**Equus caballus SUOX (sulfite oxidase)**

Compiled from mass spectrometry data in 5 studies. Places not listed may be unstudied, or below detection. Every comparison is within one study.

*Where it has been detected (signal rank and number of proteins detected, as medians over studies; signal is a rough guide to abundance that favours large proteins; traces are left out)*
right atrium	rank 820 of 3900 (2 studies, 690 to 950)
left atrium	rank 840 of 3100 (3 studies, 660 to 1200)
left ventricle	rank 990 of 3600 (2 studies, 860 to 1100)
right ventricle	rank 1100 of 4600 (1 study)
endometrium	rank 1200 of 2000 (1 study)
common digital extensor tendon	rank 2600 of 3800 (1 study)
superficial digital flexor tendon	rank 3000 of 4600 (1 study)